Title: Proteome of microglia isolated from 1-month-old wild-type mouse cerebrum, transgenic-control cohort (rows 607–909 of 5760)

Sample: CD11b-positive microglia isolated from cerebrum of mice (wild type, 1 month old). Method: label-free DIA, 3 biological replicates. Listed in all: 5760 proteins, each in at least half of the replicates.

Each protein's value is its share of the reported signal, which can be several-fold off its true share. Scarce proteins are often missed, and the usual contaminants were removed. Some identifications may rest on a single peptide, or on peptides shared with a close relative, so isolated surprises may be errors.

  Ndufa4 [0.026%]
  P2ry13 [0.026%]
  Psmd11 [0.026%]
  Tgm2 [0.026%]
  Cpne3 [0.026%]
  Scp2 [0.026%]
  Tecr [0.026%]
  Sord [0.026%]
  Scarb2 [0.026%]
  Rab18 [0.026%]
  S100a9 [0.026%]
  Lrrc59 [0.026%]
  Cyc1 [0.026%]
  Spcs1 [0.026%]
  Pald1 [0.026%]
  Spcs3 [0.026%]
  Vat1l [0.026%]
  Ddx5 [0.026%]
  Copz1 [0.025%]
  Aldh3a2 [0.025%]
  Atp5me [0.025%]
  Vdac3 [0.025%]
  Rad23b [0.025%]
  Plcg2 [0.025%]
  Arsa [0.025%]
  Txndc17 [0.025%]
  Gng10 [0.025%]
  Ogdh [0.025%]
  Hars1 [0.025%]
  Atp5pf [0.025%]
  Slc2a5 [0.025%]
  Tsn [0.025%]
  Acly [0.025%]
  Git2 [0.025%]
  Sec61g [0.025%]
  Ppt1 [0.025%]
  Ncf1 [0.025%]
  Gns [0.025%]
  Fubp1 [0.025%]
  Mtco2 [0.025%]
  Gltp [0.025%]
  Ivd [0.025%]
  Sirt2 [0.025%]
  Cbr3 [0.025%]
  Psmb6 [0.025%]
  Ndufs3 [0.025%]
  Prkar1a [0.024%]
  Dpp7 [0.024%]
  Txlng [0.024%]
  Anxa4 [0.024%]
  Psmd13 [0.024%]
  Acaa1a [0.024%]
  Ube2m [0.024%]
  Sucla2 [0.024%]
  Psmc1 [0.024%]
  Akap1 [0.024%]
  Rbbp4 [0.024%]
  Qdpr [0.024%]
  Hnrnpf [0.024%]
  S100a13 [0.024%]
  Vps35l [0.024%]
  Gnpda1 [0.024%]
  Cse1l [0.024%]
  Sh3bp1 [0.024%]
  Sars1 [0.024%]
  Rps2 [0.024%]
  Prkcb [0.024%]
  Lpcat3 [0.024%]
  Gatm [0.024%]
  Arf4 [0.024%]
  Ndufb8 [0.024%]
  Uba2 [0.023%]
  Ap2a2 [0.023%]
  Anxa7 [0.023%]
  Arhgap17 [0.023%]
  Elavl1 [0.023%]
  Parvg [0.023%]
  Ndufab1 [0.023%]
  Ccdc93 [0.023%]
  Get3 [0.023%]
  Prep [0.023%]
  Ebp [0.023%]
  Snx6 [0.023%]
  Arcn1 [0.023%]
  Rhob [0.023%]
  Ly86 [0.023%]
  Daglb [0.023%]
  Pygl [0.023%]
  Rps3a [0.023%]
  Rab10 [0.023%]
  Plxnb2 [0.023%]
  Arhgap1 [0.023%]
  Rpl23 [0.022%]
  Psmc3 [0.022%]
  Slc1a2 [0.022%]
  Rpl26 [0.022%]
  Mta2 [0.022%]
  Arl6ip5 [0.022%]
  Pygb [0.022%]
  Atp5mj [0.022%]
  Gmpr [0.022%]
  Apeh [0.022%]
  Rpl18 [0.022%]
  Dynll1 [0.022%]
  Dnm3 [0.022%]
  Nckap1 [0.022%]
  Sgpl1 [0.022%]
  Ctsa [0.022%]
  Lypla1 [0.022%]
  Chmp4b [0.022%]
  Gatd1 [0.022%]
  Mtdh [0.021%]
  Hyou1 [0.021%]
  Elob [0.021%]
  Cpne1 [0.021%]
  Tpp2 [0.021%]
  Cpe [0.021%]
  Cops3 [0.021%]
  Selenbp1 [0.021%]
  Camk2d [0.021%]
  Hnrnpl [0.021%]
  Kif5b [0.021%]
  U2af2 [0.021%]
  Brk1 [0.021%]
  Ddx1 [0.021%]
  Rin3 [0.021%]
  Ndufv1 [0.021%]
  Arf5 [0.021%]
  Idh3g [0.021%]
  Coro7 [0.021%]
  Pdha1 [0.021%]
  Pck2 [0.021%]
  Paics [0.021%]
  Csad [0.021%]
  Ndufa10 [0.021%]
  Syncrip [0.021%]
  Rps6ka1 [0.021%]
  Ola1 [0.021%]
  Pdcd5 [0.021%]
  Etf1 [0.021%]
  Sfxn3 [0.021%]
  Psmb7 [0.021%]
  Khdrbs1 [0.021%]
  Aldh7a1 [0.021%]
  Rtcb [0.021%]
  Psat1 [0.021%]
  Rps26 [0.021%]
  Otub1 [0.021%]
  Copa [0.021%]
  Prps1 [0.021%]
  Marf1 [0.021%]
  Rpl11 [0.02%]
  Tpm4 [0.02%]
  Gpx4 [0.02%]
  Cab39 [0.02%]
  Fh [0.02%]
  Txnl1 [0.02%]
  Dctn3 [0.02%]
  Nap1l4 [0.02%]
  Ecscr [0.02%]
  Pip4k2b [0.02%]
  Adrm1 [0.02%]
  Dhrs1 [0.02%]
  Rap2a [0.02%]
  Sarnp [0.02%]
  Yars1 [0.02%]
  Tf [0.02%]
  Snrpd2 [0.02%]
  Npepps [0.02%]
  Hadh [0.02%]
  Nme1 [0.02%]
  Npm1 [0.02%]
  Pdxk [0.02%]
  Ndufa7 [0.02%]
  Arhgap27 [0.02%]
  Pgp [0.02%]
  Sbds [0.02%]
  Ap2s1 [0.02%]
  Nipsnap3b [0.02%]
  Rab3il1 [0.02%]
  Tmem33 [0.02%]
  Api5 [0.02%]
  Sod2 [0.02%]
  Lbr [0.02%]
  Dnpep [0.019%]
  Commd10 [0.019%]
  Iars1 [0.019%]
  Eif3c [0.019%]
  Psmb9 [0.019%]
  Rps7 [0.019%]
  Psmd5 [0.019%]
  Pgrmc1 [0.019%]
  Rpl13 [0.019%]
  Atp1b3 [0.019%]
  Ssb [0.019%]
  Skap2 [0.019%]
  Sh3gl1 [0.019%]
  Rps15a [0.019%]
  Rplp0 [0.019%]
  Cnpy3 [0.019%]
  Wipf1 [0.019%]
  Ddt [0.019%]
  Prpf19 [0.019%]
  Ostc [0.019%]
  Ndufb9 [0.019%]
  Bax [0.019%]
  Hmgb2 [0.019%]
  Dad1 [0.019%]
  Fyb1 [0.019%]
  Was [0.019%]
  Npepl1 [0.019%]
  Gnaq [0.019%]
  Snrpb/Snrpn [0.019%]
  Gsdmd [0.019%]
  Ptpn1 [0.019%]
  S100a4 [0.019%]
  Dynlrb1 [0.019%]
  Gnpda2 [0.019%]
  Grn [0.019%]
  Psmb4 [0.019%]
  Akr1b7 [0.019%]
  Arpc5l [0.019%]
  Hexa [0.018%]
  Rpl12 [0.018%]
  Snrpd3 [0.018%]
  Vma21 [0.018%]
  Arhgap45 [0.018%]
  Tubb6 [0.018%]
  Skp1 [0.018%]
  Eif3l [0.018%]
  Hnrnpm [0.018%]
  Eif1 [0.018%]
  Ranbp1 [0.018%]
  Rps28 [0.018%]
  Aco1 [0.018%]
  Bzw1 [0.018%]
  Tuba1c [0.018%]
  Lactb2 [0.018%]
  Ankrd44 [0.018%]
  Ostf1 [0.018%]
  Pkn1 [0.018%]
  Cnpy2 [0.018%]
  Lsm6 [0.018%]
  Stt3b [0.018%]
  Ufc1 [0.018%]
  Gars1 [0.018%]
  Tmed9 [0.018%]
  Rpl10a [0.018%]
  Apoe [0.018%]
  Hsd17b4 [0.018%]
  Suclg2 [0.018%]
  Pafah1b2 [0.018%]
  Rpl6 [0.018%]
  Cadm4 [0.018%]
  Tcea1 [0.018%]
  Reep5 [0.018%]
  Rab1b [0.018%]
  Spr [0.018%]
  Sh3kbp1 [0.018%]
  Ppp1r9b [0.018%]
  Cltb [0.018%]
  Tapbp [0.018%]
  Copb2 [0.018%]
  Uchl3 [0.018%]
  Ugp2 [0.018%]
  Atp6v1c1 [0.018%]
  Nampt [0.018%]
  Pabpc1 [0.017%]
  Dip2b [0.017%]
  Asl [0.017%]
  Ruvbl2 [0.017%]
  Ctsf [0.017%]
  Mogs [0.017%]
  Syp [0.017%]
  Phpt1 [0.017%]
  Padi2 [0.017%]
  Ppm1f [0.017%]
  Map1s [0.017%]
  Timm13 [0.017%]
  Grhpr [0.017%]
  Vps25 [0.017%]
  Baz1b [0.017%]
  Ndufs4 [0.017%]
  Hp1bp3 [0.017%]
  Nap1l1 [0.017%]
  Tppp [0.017%]
  Ig gamma-2A chain C region secreted form (P01864) [0.017%]
  Rps14 [0.017%]
  Psmc4 [0.017%]
  Prkce [0.017%]
  Cpq [0.017%]
  Hnrnpul2 [0.017%]
  Kpna3 [0.017%]
  Sar1a [0.017%]
  Psmd3 [0.017%]
  Usp9x [0.017%]
  Ranbp2 [0.017%]
  Mesd [0.017%]
  Sfxn1 [0.017%]
  Eprs1 [0.017%]
  Casp8 [0.017%]
  Fkbp1a [0.017%]
  Denr [0.017%]